**ATP synthase epsilon chain, chloroplastic (atpE) in Glycine max**

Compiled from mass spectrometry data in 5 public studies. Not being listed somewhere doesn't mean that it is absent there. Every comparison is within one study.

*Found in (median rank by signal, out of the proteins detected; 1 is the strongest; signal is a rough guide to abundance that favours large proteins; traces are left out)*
leaf (Glycine max with Tetranychus urticae)  no. 82 of 840 (1 study)
leaf  no. 120 of 1800 (4 studies, 82 to 220)
root  no. 2700 of 5500 (1 study)

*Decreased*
leaves of soybean plants (Glycine max); Tetranychus urticae infestation (21 days) vs not infested: 1.7× (n=3)